## Uncharacterized protein (APOC2), Equus caballus

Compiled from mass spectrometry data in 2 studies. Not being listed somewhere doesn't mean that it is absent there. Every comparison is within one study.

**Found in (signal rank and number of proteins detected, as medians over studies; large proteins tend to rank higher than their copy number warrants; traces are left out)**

* peritoneal fluid: #60 of 100 (1 study)
* right atrium: #830 of 4800 (1 study)
* right ventricle: #1000 of 4600 (1 study)
* left atrium: #1100 of 4500 (1 study)
* left ventricle: #1200 of 4500 (1 study)